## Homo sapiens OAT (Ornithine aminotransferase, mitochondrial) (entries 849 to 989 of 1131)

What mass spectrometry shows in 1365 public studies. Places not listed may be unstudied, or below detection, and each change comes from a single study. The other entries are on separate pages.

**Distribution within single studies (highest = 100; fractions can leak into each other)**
  upper aerodigestive tract cancer cell lines 100, endometrium cancer cell lines 68, soft tissue cancer cell lines 61, pleura cancer cell lines 56, down to urinary tract cancer cells 13
  HCC1937 cells 100, HCC1954 cells 89, SK-BR-3 cells 76, HCC1569 cells 55, down to MCF7 cells 36
  HCC1143 cells 100, HCC38 cells 68, HCC1419 cells 66, SUM149PT cells 60, down to CAL-51 cells 33
  HCC2157 cells 100, HCC1937 cells 47, MDA-MB-468 cells 46, HCC1599 cells 44, down to BT-549 cells 27
  induced pluripotent stem cells 100, cortical neurons 38, neural progenitor cells 19
  RKO cells 100, induced pluripotent stem cells 95, HT-29 cells 31
  RS4;11 cells cell surface 100, KOPN-8 cells cell surface 82, BV-173 cells cell surface 58, REH cells cell surface 39, down to EBV B lymphoblastoid cells cell surface 21
  MDA-MB-415 cells 100, HCC1937 cells 52, T47D cells 11, BT-20 cells 11, down to MCF7 cells 5
  SET-2 cells 100, HEL92.1.7 cells 55, Kasumi-1 cells 44, SIG-M5 cells 34, down to SD-1 cells 1
  SH-4 cells 100, A375 cells 70, SK-MEL-1 cells 57, G-361 cells 50, down to SK-MEL-3 cells 29
  MOLT-17 cells 100, LC4-1 cells 89, MOLT-16 cells 84, CCRF-HSB-2 cells 79, down to DND-41 cells 11
  KYSE-270 cells 100, SU.86.86 cells 52, COR-L24 cells 13, TT cells 12
  2102Ep cells 100, embryonic stem cells 63, foreskin fibroblasts 37
  Caco-2 cells membranes 100, SK-BR-3 cells membranes 29, PNT2 cells membranes 14
  fractions of trophectoderm stem cells: nanovesicles 100, whole 38, extracellular vesicles 14
  CAL-33 cells 100, HEK293T cells 85, SK-N-AS cells 17, Jurkat cells 13
  RPE1 cells 100, HEK293T cells 99, HCT116 cells 84, U2OS cells 48
  PLC/PRF/5 cells 100, HuH-6 cells 84, SNU-182 cells 46, Huh7 cells 38, down to Hep3B cells 2
  A431 cells 100, SK-MEL-2 cells 90, NCI-H1975 cells 61, NCI-H2030 cells 52, down to MCF7 cells 21
  PANC-1 cells 100, SW1990 cells 52, MIA PaCa-2 cells 36, Panc 10.05 cells 35, down to AsPC-1 cells 7
  K562 cells 100, HEK293 cells 89, U2OS cells 57, A549 cells 53, down to LNCaP cells 6
  PLC/PRF/5 cells 100, Huh-6 cells 85, SNU-182 cells 46, Huh7 cells 38, down to Hep3B cells 2
  NCI-H1437 cells culture medium 100, NCI-H1975 cells culture medium 48, NCI-H23 cells culture medium 20
  GIN31 cells 100, GIN28 cells 58, astrocytes 48, GIN8 cells 29
  GIN31 cells membranes 100, GIN28 cells membranes 75, astrocytes membranes 62, GIN8 cells membranes 35
  PANC-1 and stellate cell co-culture 100, PANC-1 cells 93, pancreatic stellate cells 25
  CaOV3 cells 100, OVSAHO cells 100, ES-2 cells 72, SK-OV-3 cells 67, down to A2780 cells 18
  bone marrow reticulocytes 100, reticulocytes 1
  fractions of neural stem cells: cytosol 100, whole 83, nucleus 21
  MOLM-16 cells 100, K562 cells 72, NOMO-1 cells 28
  MCF10A cells 100, MDA-MB-231 cells 66, BT-549 cells 27
  fractions of HEK293T cells: whole 100, REEP5-positive ER membrane vesicles 67, microsomes 37
  fractions of HEK293T cells: whole 100, SEC61b-positive ER membrane vesicles 64, microsomes 33
  fractions of MDA-MB-231 cells: motile vesicles 100, blebbisomes 34, large extracellular vesicles 19, small extracellular vesicles 10

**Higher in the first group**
  PeS-9 (4 µM, 48 h) vs DMSO vehicle — human 22Rv1 prostate cancer cells — 1.6-fold (n=3)
  EBV infection (2 days) vs uninfected — primary B cells isolated from human peripheral blood and cultured — 2.8-fold (n=3)
  EBV infection (4 days) vs uninfected — primary B cells isolated from human peripheral blood and cultured — 3.3-fold (n=3)
  EBV infection (7 days) vs uninfected — primary B cells isolated from human peripheral blood and cultured — 2.1-fold (n=3)
  EBV infection (14 days) vs uninfected — primary B cells isolated from human peripheral blood and cultured — 1.5-fold (n=3)
  perihilar cholangiocarcinoma vs intrahepatic cholangiocarcinoma on normal liver — fresh-frozen tumour tissue from patients with liver or bile duct cancers — 4.4-fold (n=5)
  bone marrow (immature) reticulocytes vs circulating reticulocytes — human bone marrow reticulocytes vs human circulating reticulocytes isolated from peripheral blood — 270-fold (n=4)
  triple-negative breast tumor vs matched adjacent non-tumor tissue — surgically resected breast tissue from patients with triple-negative breast cancer — 2.3-fold (n=9)
  SARS-CoV-2 infection vs mock, both vehicle-treated — primary normal human bronchial epithelial cells (NHBE) grown in culture — 1.7-fold (n=6)
  3D culture vs 2D culture — human C3A hepatocellular carcinoma cells — 1.5-fold (n=3)
  48 h after BCR stimulation vs before stimulation — primary chronic lymphocytic leukemia B cells from peripheral blood of patients, cultured ex vivo — 1.8-fold (n=6)
  96 h after BCR stimulation vs before stimulation — primary chronic lymphocytic leukemia B cells from peripheral blood of patients, cultured ex vivo — 2.2-fold (n=6)
  neurons vs neural progenitor cells — cortical neurons differentiated from human induced pluripotent stem cells vs neural progenitor cells differentiated from human induced pluripotent stem cells — 1.9-fold (n=6)
  STM METTL3 inhibitor vs DMSO — cultured human cells — 1.5-fold (n=4)
  30 days of differentiation vs undifferentiated stem cells — human neocortex-derived neuroepithelial stem cell cultures — 1.7-fold (n=3)
  60 days of differentiation vs undifferentiated stem cells — human neocortex-derived neuroepithelial stem cell cultures — 1.9-fold (n=3)
  90 days of differentiation vs undifferentiated stem cells — human neocortex-derived neuroepithelial stem cell cultures — 2.4-fold (n=3)
  120 days of differentiation vs undifferentiated stem cells — human neocortex-derived neuroepithelial stem cell cultures — 1.8-fold (n=2)
  5 µM DDI199 (48 h) vs untreated — patient-derived GNS166 glioma stem cells — 2-fold (n=3)
  5 µM FRB44 vs untreated — patient-derived GNS166 glioma stem cells cultured as adherent neural stem cell cultures — 1.6-fold (n=4)
  5 µM FRB56 vs untreated — patient-derived GNS166 glioma stem cells cultured as adherent neural stem cell cultures — 1.8-fold (n=4)
  MRPS27 knockout vs wild type — human HEK293 cells — 1.8-fold (n=4)
  chronic heat stress 39 °C for 4 days vs 37 °C, wild type — human HEK293T cells — 1.7-fold (n=3)
  MG132 vs DMSO in cysteine-free medium — human HEK293T cells — 1.6-fold (n=4)
  14 days on 2D polystyrene vs day 0 — CD34-positive hematopoietic stem cells from mobilized peripheral blood of healthy donors, expanded in vitro — 1.9-fold (n=4)
  14 days on 3D PDMS scaffolds vs day 0 — CD34-positive hematopoietic stem cells from mobilized peripheral blood of healthy donors, expanded in vitro — 1.9-fold (n=4)
  day 11 vs day 7 of culture — human hematopoietic stem cells cultured ex vivo — 2.3-fold (n=4)
  day 12 of HC3X differentiation vs day 0 undifferentiated — human induced pluripotent stem cells undergoing hepatogenic differentiation — 2.3-fold (n=4)
  day 20 of HC3X differentiation vs day 0 undifferentiated — human induced pluripotent stem cells undergoing hepatogenic differentiation — 2.4-fold (n=4)
  serum-free substitute vs fetal bovine serum at seeding, 1 week culture — 3D spheroids of primary human hepatocytes — 3.5-fold (n=4)
  serum-free substitute vs fetal bovine serum at seeding, 2 weeks culture — 3D spheroids of primary human hepatocytes — 1.8-fold (n=4)
  serum-free substitute vs fetal bovine serum at seeding, 3 weeks culture — 3D spheroids of primary human hepatocytes — 2.8-fold (n=4)
  PHLDA1 silencing vs control shRNA — human IMR-32 neuroblastoma cells stably transduced with shRNA lentivirus — 2.5-fold (n=5)
  replicative senescent vs proliferative — NP-40-insoluble fraction of human IMR90 lung fibroblasts — 1.9-fold (n=4)
  induced hepatocytes vs iPSCs, both control — induced hepatocytes differentiated from human iPSCs in culture vs human induced pluripotent stem cells — 1.6-fold (n=5)
  CCPG1 loss added to FAM134A/B/C and TEX264 quadruple knockout (quintuple vs quadruple knockout) — day-12 induced neurons derived from human H9 embryonic stem cells — 1.3-fold (n=3)
  ATG12 knockout vs wild type — day-12 induced neurons derived from human H9 embryonic stem cells — 1.9-fold (n=3)
  day 17 of differentiation vs day 0 — human induced pluripotent stem cells differentiated into keratinocytes in culture — 1.9-fold (n=5)
  day 7 of differentiation vs day 0 iPSCs — human Ff-I01 iPSCs differentiated into hepatocyte-like cells in 2D culture — 1.5-fold (n=3)
  day 9 of differentiation vs day 0 iPSCs — human Ff-I01 iPSCs differentiated into hepatocyte-like cells in 2D culture — 1.5-fold (n=3)
  day 11 of differentiation vs day 0 iPSCs — human Ff-I01 iPSCs differentiated into hepatocyte-like cells in 2D culture — 1.9-fold (n=3)
  day 13 of differentiation vs day 0 iPSCs — human Ff-I01 iPSCs differentiated into hepatocyte-like cells in 2D culture — 5-fold (n=3); this study has 2 more such comparisons
  apical-out suspension culture vs Matrigel culture, both in differentiation medium for 6 days — human jejunal enteroids derived from adult stem cells — 5.3-fold (n=4)
  imatinib-resistant ImR vs parental K562, both drug-free — human K562 chronic myeloid leukemia cells and their imatinib-resistant derivative ImR — 2.2-fold (n=4)
  PUM2 siRNA vs non-targeting siRNA — human KGN granulosa tumor cells — 1.9-fold (n=3)
  MALAT1 knockdown vs negative control — human LM3 hepatocellular carcinoma cells — 1.5-fold (n=3)
  10 nM R1881 vs ethanol vehicle — human LNCaP cells grown in charcoal-stripped serum medium — 2.1-fold (n=3)
  lung tumor vs normal tumor-adjacent tissue — lung tissue of non-small cell lung cancer patients — 2.1-fold (n=25)
  CL1-5 cell line vs CL1-0 cell line — membrane proteins from human lung adenocarcinoma cell lines — 1.6-fold (n=3)
  stimulation (anti-CD3/CD28, IL-12, IL-18, 18 h) vs IL-2 only — IL-2 expanded human MAIT cells isolated from blood and cultured — 1.7-fold (n=4)
  co-culture with neural progenitor cells vs spheroids alone — human MCF-7 breast cancer cells FACS-sorted from 3D spheroids — 2-fold (n=4)
  CAF-induced MDSC vs immature dendritic cells — monocyte-derived myeloid cells from healthy human blood donors — 2.1-fold (n=3)
  pancreatic ductal adenocarcinoma vs normal — formalin-fixed paraffin-embedded pancreas tissue from people — 2.7-fold (n=9)
  5 uM brequinar (24 h) vs DMSO — human PaTu-8988T pancreatic cancer cells — 1.7-fold (n=3)
  JNJ-64619178 plus indisulam (96 h) vs DMSO — human PSN1 pancreatic cancer cells — 1.5-fold (n=8)
  FLCN knockout vs FLCN wild-type — human RPTEC/TERT1 renal proximal tubular epithelial cells — 2.3-fold (n=3)
  FT671 vs DMSO, undifferentiated — human SH-SY5Y neuroblastoma cells — 1.5-fold (n=3)
  FB23-2 (8 µM, 24 h) vs DMSO — patient-derived SU-DIPGXIII diffuse midline glioma cells — 1.6-fold (n=3)
  chronic vs acute stimulation at day 8 — in vitro stimulated primary human T cells — 1.8-fold (n=3)
  semantic dementia vs non-demented controls — laser-microdissected grey matter of temporal cortex from human post-mortem brain — 1.5-fold (n=22)
  H-RAS G12V transformed vs hTERT/SV40 immortalized — human TIG-3 diploid fibroblasts — 1.7-fold (n=4)
  prostratin vs untreated — human U937 promonocytic cells — 1.4-fold (n=3)
  TBXT-inhibiting DARPin D4 vs control DARPin E3_5, both with non-targeting sgRNA — human UM-Chor1 chordoma cells expressing Cas9 — 2.8-fold (n=3)
  TBXT-inhibiting DARPin D4 vs control DARPin E3_5, both with IGFBP3 knockout — human UM-Chor1 chordoma cells expressing Cas9 — 1.7-fold (n=3)
  1 nM R1881 for 14 h vs DMSO — human VCaP prostate cancer cells after 2 days in hormone-deprived medium — 2.4-fold (n=3)
  1 nM R1881 for 28 h vs DMSO — human VCaP prostate cancer cells after 2 days in hormone-deprived medium — 2-fold (n=3)

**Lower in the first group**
  PTGES3 CRISPRi knockdown vs control sgRNA — human 22Rv1 prostate cancer cells expressing CRISPRi — 1.7-fold (n=3)
  auranofin vs untreated control — human A375 melanoma cells — 1.7-fold (n=3)
  vemurafenib (24 h) vs untreated — human A375 melanoma cells — 1.6-fold (n=3)
  SARS-CoV-2 infection (24 h) vs uninfected — human A549-ACE2 cells — 1.4-fold (n=2)
  term vs second trimester gestation — extracellular vesicles isolated from human amniotic fluid — 7.2-fold (n=6)
  SARS-CoV-2 infection vs mock — primary human brain astrocytes cultured from healthy cortical tissue — 1.9-fold (n=3)
  HIV-1 and SARS-CoV-2 co-infection vs mock — primary human brain astrocytes cultured from healthy cortical tissue — 1.8-fold (n=3)
  prototypic OROV BeAn infection vs mock — brain organoids derived from human induced pluripotent stem cells — 2.3-fold (n=3)
  novel reassortant OROV infection vs mock — brain organoids derived from human induced pluripotent stem cells — 2.2-fold (n=3)
  BT-549 triple-negative breast cancer cells vs non-tumorigenic MCF-10A cells — human BT-549 breast cancer cells vs human MCF-10A breast epithelial cells — 3.5-fold (n=9)
  day 25 vs day 0 of differentiation — human cerebral organoids derived from stem cells — 2.4-fold (n=4)
  day 43 vs day 0 of differentiation — human cerebral organoids derived from stem cells — 2.6-fold (n=4)
  day 70 vs day 0 of differentiation — human cerebral organoids derived from stem cells — 2.4-fold (n=4)
  day 120 vs day 0 of differentiation — human cerebral organoids derived from stem cells — 2.1-fold (n=4)
  interferon gamma (600 ng/ml, 48 h) vs DMSO vehicle control — colorectal cancer patient-derived organoid cells expanded in culture — 1.8-fold (n=3)
  FBL knockdown vs scrambled control, 48 h — cultured human cells — 1.4-fold (n=3)
  FBL knockdown vs scrambled control, 96 h — cultured human cells — 1.3-fold (n=3)
  embryoid bodies vs iPSCs — embryoid bodies differentiated from human hi12 iPSCs vs human hi12 induced pluripotent stem cells — 1.5-fold (n=3)
  embryoid body differentiation vs undifferentiated stem cells — embryoid bodies differentiated from human H9 embryonic stem cells vs human H9 embryonic stem cells — 1.6-fold (n=3)
  DRESS vs healthy skin — pan-cytokeratin-positive keratinocytes laser-microdissected from FFPE skin biopsies of people — 1.6-fold (n=5)
  toxic epidermal necrolysis vs healthy skin — pan-cytokeratin-positive keratinocytes laser-microdissected from FFPE skin biopsies of people — 1.7-fold (n=5)
  eosinophilic esophagitis vs healthy control — esophageal epithelial biopsies from adults — 1.6-fold (n=10)
  HSV-1 infection 36 h vs 0 h — human gingival fibroblasts cultured in vitro — 2-fold (n=3)
  HSV-1 infection 48 h vs 0 h — human gingival fibroblasts cultured in vitro — 1.9-fold (n=3)
  HSV-1 infection 72 h vs 0 h — human gingival fibroblasts cultured in vitro — 2-fold (n=3)
  conditioned medium from UVA-irradiated NHEK vs from non-irradiated NHEK — human HaCaT keratinocyte cell line — 1.9-fold (n=7)
  filaggrin shRNA knockdown vs scrambled shRNA control — human HaCaT keratinocyte cells transduced with lentiviral shRNA — 1.6-fold (n=4)
  IFNα2a vs untreated, in USP18 knockout — human HAP1 cells — 1.7-fold (n=3)
  gefitinib-resistant HCC827/GR vs parental HCC827 — human HCC827 lung adenocarcinoma cells — 2.2-fold (n=3)
  auxin-induced UPF1 depletion (24 h) vs DMSO — human HCT116 cells with auxin-inducible degron-tagged UPF1 — 1.6-fold (n=4)
  CSC-enriched spheroids in serum-free 3D culture vs adherent parental cells in serum-containing medium — human HCT116 colorectal cancer cells — 2-fold (n=3)
  Tim8b knockout vs wild type, both untreated — cytosolic fraction of human HEK293 cells — 2-fold (n=3)
  doxycycline-induced SPG7 E409Q vs uninduced (DMSO) — human HEK cells with inducible His-tagged SPG7 — 1.5-fold (n=5)
  HNF4A DNA-binding domain deletion vs wild type, at day 9 — hepatic progenitor cells (day 9 of differentiation) derived from human embryonic stem cells — 2.9-fold (n=4)
  HNF4A DNA-binding domain deletion vs wild type, at day 16 — immature hepatocytes (day 16 of differentiation) derived from human embryonic stem cells — 4.7-fold (n=4)
  testosterone, follistatin and myokine cocktail combined vs untreated — human embryonic stem cell-derived skeletal muscle myotubes (GENEA016 line) differentiated in culture — 1.8-fold (n=3)
  follistatin vs untreated — human embryonic stem cell-derived skeletal muscle myotubes (GENEA016 line) differentiated in culture — 1.9-fold (n=3)
  monkeypox virus infection (24 h) vs mock infection (24 h) — human HFF-1 foreskin fibroblast cells — 1.8-fold (n=5)
  MVA infection (12 h) vs mock-infected — human HFFF-TERT telomerase-immortalised foreskin fibroblasts — 1.3-fold (n=2)
  MVA infection (18 h) vs mock-infected — human HFFF-TERT telomerase-immortalised foreskin fibroblasts — 1.5-fold (n=2)
  MVA infection with cytosine arabinoside (18 h) vs mock-infected — human HFFF-TERT telomerase-immortalised foreskin fibroblasts — 1.5-fold (n=2)